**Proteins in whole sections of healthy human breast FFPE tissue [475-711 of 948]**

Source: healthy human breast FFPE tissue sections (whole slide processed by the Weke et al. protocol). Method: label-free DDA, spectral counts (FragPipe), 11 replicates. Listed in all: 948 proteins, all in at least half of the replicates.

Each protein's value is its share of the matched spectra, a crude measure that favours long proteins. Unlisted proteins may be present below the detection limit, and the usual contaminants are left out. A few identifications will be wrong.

475. RPL12, Large ribosomal subunit protein uL11 [P30050] | 0.03%, seen in 10 of 11
476. RPL23, Large ribosomal subunit protein uL14 [P62829] | 0.029%
477. PSME2, Proteasome activator complex subunit 2 [Q9UL46] | 0.029%
478. PRKCSH, Glucosidase 2 subunit beta [P14314] | 0.029%, seen in 9 of 11
479. SNRPD1, Small nuclear ribonucleoprotein Sm D1 [P62314] | 0.029%
480. ALYREF, THO complex subunit 4 [Q86V81] | 0.029%
481. C1QBP, Complement component 1 Q subcomponent-binding protein, mitochondrial [Q07021] | 0.029%
482. RPS2, Small ribosomal subunit protein uS5 [P15880] | 0.029%, seen in 9 of 11
483. RAN, GTP-binding nuclear protein Ran [P62826] | 0.029%
484. RRAS, Ras-related protein R-Ras [P10301] | 0.029%
485. PCOLCE, Procollagen C-endopeptidase enhancer 1 [Q15113] | 0.028%, seen in 10 of 11
486. IGKV2-30, Immunoglobulin kappa variable 2-30 [P06310] | 0.028%, seen in 9 of 11
487. GGT5, Glutathione hydrolase 5 proenzyme [P36269] | 0.028%
488. LAMP1, Lysosome-associated membrane glycoprotein 1 [P11279] | 0.028%
489. SEPTIN7, Septin-7 [Q16181] | 0.028%
490. ANXA3, Annexin A3 [P12429] | 0.028%
491. AKR7A2, Aflatoxin B1 aldehyde reductase member 2 [O43488] | 0.028%, seen in 10 of 11
492. PSAP, Prosaposin [P07602] | 0.028%
493. VPS35, Vacuolar protein sorting-associated protein 35 [Q96QK1] | 0.028%, seen in 10 of 11
494. CCT8, T-complex protein 1 subunit theta [P50990] | 0.028%, seen in 9 of 11
495. ACOT2, Acyl-coenzyme A thioesterase 2, mitochondrial [P49753] | 0.028%, seen in 9 of 11
496. C4A, Complement C4-A [P0C0L4] | 0.028%
497. SET, Protein SET [Q01105] | 0.028%
498. FTL, Ferritin light chain [P02792] | 0.027%, seen in 10 of 11
499. NME1-NME2, Nucleoside diphosphate kinase [Q32Q12] | 0.027%, seen in 9 of 11
500. CD14, Monocyte differentiation antigen CD14 [P08571] | 0.027%
501. C5, Complement C5 [P01031] | 0.027%, seen in 9 of 11
502. CPNE1, Copine-1 [Q99829] | 0.027%
503. ARPC4, Actin-related protein 2/3 complex subunit 4 [P59998] | 0.027%, seen in 10 of 11
504. EEF1D, Elongation factor 1-delta [P29692] | 0.027%
505. CTNNB1, Catenin beta-1 [P35222] | 0.027%, seen in 9 of 11
506. MAOB, Amine oxidase [flavin-containing] B [P27338] | 0.027%, seen in 9 of 11
507. HMGN2, Non-histone chromosomal protein HMG-17 [P05204] | 0.027%
508. GBE1, 1,4-alpha-glucan-branching enzyme [Q04446] | 0.027%, seen in 10 of 11
509. IGKV1-39, Immunoglobulin kappa variable 1-39 [P01597] | 0.027%, seen in 10 of 11
510. DDX3X, ATP-dependent RNA helicase DDX3X [O00571] | 0.027%, seen in 9 of 11
511. RPS3A, Small ribosomal subunit protein eS1 [P61247] | 0.027%, seen in 10 of 11
512. PLS3, Plastin-3 [P13797] | 0.027%, seen in 9 of 11
513. CD81, CD81 antigen [P60033] | 0.027%
514. PHGDH, D-3-phosphoglycerate dehydrogenase [O43175] | 0.027%, seen in 8 of 11
515. ADD1, Alpha-adducin [P35611] | 0.026%, seen in 8 of 11
516. PAFAH1B2, Platelet-activating factor acetylhydrolase IB subunit alpha2 [P68402] | 0.026%, seen in 10 of 11
517. MYL9, Myosin regulatory light polypeptide 9 [P24844] | 0.026%, seen in 8 of 11
518. AEBP1, Adipocyte enhancer-binding protein 1 [Q8IUX7] | 0.026%, seen in 7 of 11
519. CCT6A, T-complex protein 1 subunit zeta [P40227] | 0.026%, seen in 10 of 11
520. SUB1, Activated RNA polymerase II transcriptional coactivator p15 [P53999] | 0.026%, seen in 9 of 11
521. PPIB, Peptidyl-prolyl cis-trans isomerase B [P23284] | 0.026%, seen in 9 of 11
522. PCBP2, Poly(rC)-binding protein 2 [F8VZX2] | 0.026%
523. H2AZ1, Histone H2A.Z [P0C0S5] | 0.026%, seen in 10 of 11
524. PPP2CA, Serine/threonine-protein phosphatase 2A catalytic subunit alpha isoform [P67775] | 0.026%, seen in 10 of 11
525. PFKL, ATP-dependent 6-phosphofructokinase, liver type [P17858] | 0.026%, seen in 10 of 11
526. EEF1G, Elongation factor 1-gamma [P26641] | 0.026%, seen in 10 of 11
527. HADHB, Trifunctional enzyme subunit beta, mitochondrial [P55084] | 0.026%
528. RPL5, Large ribosomal subunit protein uL18 [P46777] | 0.025%, seen in 10 of 11
529. DLD, Dihydrolipoyl dehydrogenase, mitochondrial [P09622] | 0.025%, seen in 10 of 11
530. PYGL, Glycogen phosphorylase, liver form [P06737] | 0.025%, seen in 9 of 11
531. CD5L, CD5 antigen-like [O43866] | 0.025%, seen in 8 of 11
532. CUTA, Protein CutA [O60888] | 0.025%, seen in 10 of 11
533. HBG1, Hemoglobin subunit gamma-1 [P69891] | 0.025%, seen in 7 of 11
534. ADIRF, Adipogenesis regulatory factor [Q15847] | 0.025%
535. PARVA, Alpha-parvin [Q9NVD7] | 0.025%, seen in 10 of 11
536. MTAP, S-methyl-5'-thioadenosine phosphorylase [Q13126] | 0.025%
537. PRDX4, Peroxiredoxin-4 [Q13162] | 0.025%
538. ILF2, Interleukin enhancer-binding factor 2 [Q12905] | 0.025%, seen in 8 of 11
539. PDCD4, Programmed cell death protein 4 [Q53EL6] | 0.025%
540. ATP5PO, ATP synthase peripheral stalk subunit OSCP, mitochondrial [P48047] | 0.025%
541. H2BC20P, Putative histone H2B type 2-C [Q6DN03] | 0.025%
542. SRSF7, Serine/arginine-rich splicing factor 7 [Q16629] | 0.025%, seen in 10 of 11
543. DDOST, Dolichyl-diphosphooligosaccharide--protein glycosyltransferase 48 kDa subunit [P39656] | 0.025%, seen in 9 of 11
544. WDR1, WD repeat-containing protein 1 [O75083] | 0.025%, seen in 9 of 11
545. CCT7, T-complex protein 1 subunit eta [Q99832] | 0.025%, seen in 9 of 11
546. SAR1A, Small COPII coat GTPase SAR1A [Q9NR31] | 0.025%, seen in 10 of 11
547. ILK, Scaffold protein ILK [Q13418] | 0.024%, seen in 10 of 11
548. SOD1, Superoxide dismutase [Cu-Zn] [P00441] | 0.024%, seen in 10 of 11
549. DDX1, ATP-dependent RNA helicase DDX1 [Q92499] | 0.024%, seen in 7 of 11
550. MZB1, Marginal zone B- and B1-cell-specific protein [Q8WU39] | 0.024%
551. DES, Desmin [P17661] | 0.024%, seen in 8 of 11
552. RAB2A, Ras-related protein Rab-2A [P61019] | 0.024%, seen in 10 of 11
553. ACTR1A, Alpha-centractin [P61163] | 0.024%
554. LRRC47, Leucine-rich repeat-containing protein 47 [Q8N1G4] | 0.024%, seen in 10 of 11
555. SRSF2, Serine/arginine-rich splicing factor 2 [Q01130] | 0.024%, seen in 8 of 11
556. CAVIN3, Caveolae-associated protein 3 [Q969G5] | 0.024%, seen in 9 of 11
557. PURA, Transcriptional activator protein Pur-alpha [Q00577] | 0.023%, seen in 9 of 11
558. IGFALS, Insulin-like growth factor-binding protein complex acid labile subunit [P35858] | 0.023%, seen in 10 of 11
559. SH3BGRL3, SH3 domain-binding glutamic acid-rich-like protein 3 [Q9H299] | 0.023%
560. APCS, Serum amyloid P-component [P02743] | 0.023%
561. DDX17, Probable ATP-dependent RNA helicase DDX17 [Q92841] | 0.023%, seen in 10 of 11
562. GRN, Progranulin [P28799] | 0.023%
563. UGGT1, UDP-glucose:glycoprotein glucosyltransferase 1 [Q9NYU2] | 0.023%, seen in 8 of 11
564. LAMB3, Laminin subunit beta-3 [Q13751] | 0.023%, seen in 7 of 11
565. PPL, Periplakin [O60437] | 0.023%, seen in 8 of 11
566. ZYX, Zyxin [Q15942] | 0.023%, seen in 8 of 11
567. GPX3, Glutathione peroxidase 3 [P22352] | 0.023%
568. TMEM109, Voltage-gated monoatomic cation channel TMEM109 [Q9BVC6] | 0.023%
569. IGLV3-21, Immunoglobulin lambda variable 3-21 [P80748] | 0.023%
570. TXN, Thioredoxin [P10599] | 0.023%, seen in 9 of 11
571. TRIM28, Transcription intermediary factor 1-beta [Q13263] | 0.023%, seen in 10 of 11
572. RPL23A, Large ribosomal subunit protein uL23 [P62750] | 0.022%, seen in 9 of 11
573. PABPC1, Polyadenylate-binding protein 1 [P11940] | 0.022%, seen in 9 of 11
574. DECR1, 2,4-dienoyl-CoA reductase [(3E)-enoyl-CoA-producing], mitochondrial [Q16698] | 0.022%, seen in 10 of 11
575. EIF4H, Eukaryotic translation initiation factor 4H [Q15056] | 0.022%, seen in 9 of 11
576. PSMC6, 26S proteasome regulatory subunit 10B [P62333] | 0.022%, seen in 10 of 11
577. MPST, 3-mercaptopyruvate sulfurtransferase [P25325] | 0.022%, seen in 10 of 11
578. RAB14, Ras-related protein Rab-14 [P61106] | 0.022%
579. CAVIN2, Caveolae-associated protein 2 [O95810] | 0.022%, seen in 10 of 11
580. ADH5, Alcohol dehydrogenase class-3 [P11766] | 0.022%, seen in 8 of 11
581. ANXA11, Annexin A11 [P50995] | 0.022%, seen in 9 of 11
582. PDHB, Pyruvate dehydrogenase E1 component subunit beta, mitochondrial [P11177] | 0.022%, seen in 9 of 11
583. NUMA1, Nuclear mitotic apparatus protein 1 [Q14980] | 0.021%, seen in 7 of 11
584. ATIC, Bifunctional purine biosynthesis protein ATIC [P31939] | 0.021%, seen in 9 of 11
585. HNRNPA0, Heterogeneous nuclear ribonucleoprotein A0 [Q13151] | 0.021%
586. IGKV3-11, Immunoglobulin kappa variable 3-11 [P04433] | 0.021%, seen in 8 of 11
587. CAMK2D, Calcium/calmodulin-dependent protein kinase type II subunit delta [Q13557] | 0.021%, seen in 10 of 11
588. ASS1, Argininosuccinate synthase [P00966] | 0.021%, seen in 9 of 11
589. PLTP, Phospholipid transfer protein [P55058] | 0.021%
590. ANXA7, Annexin A7 [P20073] | 0.021%, seen in 10 of 11
591. SAMHD1, Deoxynucleoside triphosphate triphosphohydrolase SAMHD1 [Q9Y3Z3] | 0.021%, seen in 9 of 11
592. RPS17, Small ribosomal subunit protein eS17 [P08708] | 0.021%, seen in 10 of 11
593. HLA-B, HLA class I histocompatibility antigen, B alpha chain [P01889] | 0.021%, seen in 9 of 11
594. SERBP1, SERPINE1 mRNA-binding protein 1 [Q8NC51] | 0.021%
595. SDHA, Succinate dehydrogenase [ubiquinone] flavoprotein subunit, mitochondrial [P31040] | 0.02%, seen in 10 of 11
596. TPM1, Tropomyosin 1 (Alpha), isoform CRA_m [H7BYY1] | 0.02%, seen in 10 of 11
597. SPR, Sepiapterin reductase [P35270] | 0.02%, seen in 10 of 11
598. RPL30, Large ribosomal subunit protein eL30 [P62888] | 0.02%
599. NDUFS1, NADH-ubiquinone oxidoreductase 75 kDa subunit, mitochondrial [P28331] | 0.02%, seen in 8 of 11
600. APOC3, Apolipoprotein C-III [P02656] | 0.02%, seen in 9 of 11
601. PRKDC, DNA-dependent protein kinase catalytic subunit [P78527] | 0.02%, seen in 7 of 11
602. CRIP2, Cysteine-rich protein 2 [P52943] | 0.02%
603. CIRBP, Cold-inducible RNA-binding protein [Q14011] | 0.02%, seen in 8 of 11
604. RBM3, RNA-binding protein 3 [P98179] | 0.02%, seen in 9 of 11
605. GTF2I, General transcription factor II-I [P78347] | 0.02%, seen in 9 of 11
606. ATP5PB, ATP synthase peripheral stalk subunit b, mitochondrial [P24539] | 0.02%, seen in 9 of 11
607. DBNL, Drebrin-like protein [Q9UJU6] | 0.02%, seen in 9 of 11
608. RPL13, Large ribosomal subunit protein eL13 [P26373] | 0.02%, seen in 9 of 11
609. ARPC3, Actin-related protein 2/3 complex subunit 3 [O15145] | 0.02%, seen in 10 of 11
610. IGHV4-38-2, Immunoglobulin heavy variable 4-38-2 [P0DP08] | 0.02%
611. RAD23B, UV excision repair protein RAD23 homolog B [P54727] | 0.019%, seen in 10 of 11
612. IGHV1-46, Immunoglobulin heavy variable 1-46 [P01743] | 0.019%
613. SAA1, Serum amyloid A-1 protein [P0DJI8] | 0.019%, seen in 7 of 11
614. DDX39B, Spliceosome RNA helicase DDX39B [Q13838] | 0.019%, seen in 8 of 11
615. SEC22B, Vesicle-trafficking protein SEC22b [O75396] | 0.019%, seen in 10 of 11
616. LGALS3BP, Galectin-3-binding protein [Q08380] | 0.019%, seen in 8 of 11
617. G6PD, Glucose-6-phosphate 1-dehydrogenase [P11413] | 0.019%, seen in 10 of 11
618. CFD, Complement factor D [P00746] | 0.019%, seen in 8 of 11
619. ALAD, Delta-aminolevulinic acid dehydratase [P13716] | 0.019%, seen in 9 of 11
620. UBE2L3, Ubiquitin-conjugating enzyme E2 L3 [P68036] | 0.019%, seen in 10 of 11
621. UQCRC2, Cytochrome b-c1 complex subunit 2, mitochondrial [P22695] | 0.019%, seen in 8 of 11
622. GAA, Lysosomal alpha-glucosidase [P10253] | 0.019%, seen in 9 of 11
623. SEPTIN11, Septin-11 [Q9NVA2] | 0.019%, seen in 8 of 11
624. SOD2, Superoxide dismutase [Mn], mitochondrial [P04179] | 0.019%, seen in 10 of 11
625. TMT1A, Thiol S-methyltransferase TMT1A [Q9H8H3] | 0.019%, seen in 9 of 11
626. RBMX, RNA-binding motif protein, X chromosome [P38159] | 0.019%, seen in 8 of 11
627. HNRNPH3, Heterogeneous nuclear ribonucleoprotein H3 [P31942] | 0.019%
628. ITGA7, Integrin alpha-7 [A0A8I5KSX0] | 0.019%, seen in 9 of 11
629. F8W031, DUF3456 domain-containing protein | 0.019%, seen in 8 of 11
630. EEF1B2, Elongation factor 1-beta [P24534] | 0.018%
631. MT-CO2, Cytochrome c oxidase subunit 2 [P00403] | 0.018%, seen in 9 of 11
632. ATP5PD, ATP synthase peripheral stalk subunit d, mitochondrial [O75947] | 0.018%, seen in 10 of 11
633. AKR1C3, Aldo-keto reductase family 1 member C3 [P42330] | 0.018%, seen in 8 of 11
634. PRXL2A, Peroxiredoxin-like 2A [Q9BRX8] | 0.018%
635. RRBP1, Ribosome-binding protein 1 [Q9P2E9] | 0.018%, seen in 9 of 11
636. TOM1, Target of Myb1 membrane trafficking protein [O60784] | 0.018%, seen in 10 of 11
637. SRSF3, Serine/arginine-rich splicing factor 3 [P84103] | 0.018%, seen in 7 of 11
638. CCAR2, Cell cycle and apoptosis regulator protein 2 [Q8N163] | 0.018%, seen in 9 of 11
639. C1QA, Complement C1q subcomponent subunit A [P02745] | 0.018%, seen in 9 of 11
640. IGKV1D-33, Immunoglobulin kappa variable 1D-33 [P01593] | 0.018%
641. ECHDC1, Ethylmalonyl-CoA decarboxylase [Q9NTX5] | 0.018%, seen in 9 of 11
642. CFI, Complement factor I [P05156] | 0.018%, seen in 8 of 11
643. HIBADH, 3-hydroxyisobutyrate dehydrogenase, mitochondrial [P31937] | 0.018%, seen in 9 of 11
644. DSTN, Destrin [P60981] | 0.018%, seen in 9 of 11
645. GSTK1, Glutathione S-transferase kappa 1 [Q9Y2Q3] | 0.018%, seen in 10 of 11
646. HLA-DRA, HLA class II histocompatibility antigen, DR alpha chain [P01903] | 0.018%, seen in 7 of 11
647. TGM2, Protein-glutamine gamma-glutamyltransferase 2 [P21980] | 0.018%
648. FH, Fumarate hydratase, mitochondrial [P07954] | 0.018%, seen in 9 of 11
649. ALDH7A1, Alpha-aminoadipic semialdehyde dehydrogenase [P49419] | 0.018%, seen in 9 of 11
650. ASAH1, Acid ceramidase [Q13510] | 0.017%, seen in 9 of 11
651. PSMC5, 26S proteasome regulatory subunit 8 [P62195] | 0.017%, seen in 10 of 11
652. HNRNPUL1, Heterogeneous nuclear ribonucleoprotein U-like protein 1 [Q9BUJ2] | 0.017%
653. ATP5F1C, ATP synthase F(1) complex subunit gamma, mitochondrial [P36542] | 0.017%
654. NDUFS3, NADH dehydrogenase [ubiquinone] iron-sulfur protein 3, mitochondrial [O75489] | 0.017%, seen in 8 of 11
655. SERPIND1, Heparin cofactor 2 [P05546] | 0.017%, seen in 8 of 11
656. XPO1, Exportin-1 [O14980] | 0.017%, seen in 7 of 11
657. C6, Complement component C6 [P13671] | 0.017%, seen in 8 of 11
658. RAC1, Ras-related C3 botulinum toxin substrate 1 [P63000] | 0.017%, seen in 8 of 11
659. RPL27A, Large ribosomal subunit protein uL15 [P46776] | 0.017%
660. PGRMC1, Membrane-associated progesterone receptor component 1 [O00264] | 0.017%, seen in 9 of 11
661. IGHA2, Immunoglobulin heavy constant alpha 2 [A0A0G2JMB2] | 0.017%, seen in 9 of 11
662. GOT2, Aspartate aminotransferase, mitochondrial [P00505] | 0.017%, seen in 8 of 11
663. GNA11, Guanine nucleotide-binding protein subunit alpha-11 [P29992] | 0.017%, seen in 7 of 11
664. ANP32A, Acidic leucine-rich nuclear phosphoprotein 32 family member A [P39687] | 0.017%, seen in 10 of 11
665. SEPTIN9, Septin-9 [Q9UHD8] | 0.017%, seen in 9 of 11
666. CCT3, T-complex protein 1 subunit gamma [P49368] | 0.017%, seen in 7 of 11
667. GSTM3, Glutathione S-transferase Mu 3 [P21266] | 0.017%, seen in 8 of 11
668. MTPN, Myotrophin [P58546] | 0.017%, seen in 9 of 11
669. APOL1, Apolipoprotein L1 [O14791] | 0.017%, seen in 6 of 11
670. EIF4B, Eukaryotic translation initiation factor 4B [P23588] | 0.017%, seen in 8 of 11
671. CNN2, Calponin-2 [Q99439] | 0.017%
672. RPL14, Large ribosomal subunit protein eL14 [P50914] | 0.017%, seen in 10 of 11
673. COPG1, Coatomer subunit gamma-1 [Q9Y678] | 0.016%, seen in 10 of 11
674. RPL31, Large ribosomal subunit protein eL31 [P62899] | 0.016%, seen in 10 of 11
675. AK3, GTP:AMP phosphotransferase AK3, mitochondrial [Q9UIJ7] | 0.016%, seen in 9 of 11
676. CORO1B, Coronin-1B [Q9BR76] | 0.016%, seen in 10 of 11
677. CNP, 2',3'-cyclic-nucleotide 3'-phosphodiesterase [P09543] | 0.016%, seen in 10 of 11
678. FKBP1A, Peptidyl-prolyl cis-trans isomerase FKBP1A [P62942] | 0.016%
679. U2AF1, Splicing factor U2AF 35 kDa subunit [Q01081] | 0.016%, seen in 8 of 11
680. MYOF, Myoferlin [Q9NZM1] | 0.016%, seen in 8 of 11
681. TPM2, Beta tropomyosin isoform [A7XZE4] | 0.016%, seen in 9 of 11
682. SERPINB6, Serpin B6 [P35237] | 0.016%
683. RPL11, Large ribosomal subunit protein uL5 [P62913] | 0.016%, seen in 10 of 11
684. SSB, Lupus La protein [P05455] | 0.016%, seen in 9 of 11
685. SERPINB1, Leukocyte elastase inhibitor [P30740] | 0.016%, seen in 9 of 11
686. NAP1L4, Nucleosome assembly protein 1-like 4 [Q99733] | 0.016%, seen in 8 of 11
687. RPS28, Small ribosomal subunit protein eS28 [P62857] | 0.016%, seen in 10 of 11
688. RPL37A, Large ribosomal subunit protein eL43 [P61513] | 0.016%, seen in 7 of 11
689. RPL9, Large ribosomal subunit protein uL6 [P32969] | 0.016%, seen in 7 of 11
690. PSMA7, Proteasome subunit alpha type-7 [O14818] | 0.016%, seen in 10 of 11
691. PRKACA, cAMP-dependent protein kinase catalytic subunit alpha [P17612] | 0.016%, seen in 9 of 11
692. PSMA2, Proteasome subunit alpha type-2 [P25787] | 0.016%, seen in 8 of 11
693. ACTR2, Actin-related protein 2 [P61160] | 0.015%, seen in 7 of 11
694. COL10A1, Collagen alpha-1(X) chain [Q03692] | 0.015%, seen in 9 of 11
695. MOGS, Mannosyl-oligosaccharide glucosidase [Q13724] | 0.015%, seen in 9 of 11
696. CD9, CD9 antigen [P21926] | 0.015%, seen in 10 of 11
697. PREP, Prolyl endopeptidase [P48147] | 0.015%
698. NDRG2, Protein NDRG2 [Q9UN36] | 0.015%, seen in 8 of 11
699. COX5A, Cytochrome c oxidase subunit 5A, mitochondrial [P20674] | 0.015%, seen in 7 of 11
700. HLA-A, HLA class I histocompatibility antigen, A alpha chain [P04439] | 0.015%, seen in 9 of 11
701. RPLP2, Large ribosomal subunit protein P2 [P05387] | 0.015%, seen in 9 of 11
702. COPZ1, Coatomer subunit zeta-1 [P61923] | 0.015%, seen in 10 of 11
703. LAP3, Cytosol aminopeptidase [P28838] | 0.015%, seen in 8 of 11
704. SRP14, Signal recognition particle 14 kDa protein [P37108] | 0.015%
705. CRYZ, Quinone oxidoreductase [Q08257] | 0.015%, seen in 10 of 11
706. ARHGDIB, Rho GDP-dissociation inhibitor 2 [P52566] | 0.015%, seen in 9 of 11
707. MRC2, C-type mannose receptor 2 [Q9UBG0] | 0.015%, seen in 10 of 11
708. RPS6, Small ribosomal subunit protein eS6 [P62753] | 0.015%, seen in 8 of 11
709. STIP1, Stress-induced-phosphoprotein 1 [P31948] | 0.015%, seen in 10 of 11
710. HMGN4, High mobility group nucleosome-binding domain-containing protein 4 [O00479] | 0.015%, seen in 10 of 11
711. ARCN1, Coatomer subunit delta [P48444] | 0.015%, seen in 9 of 11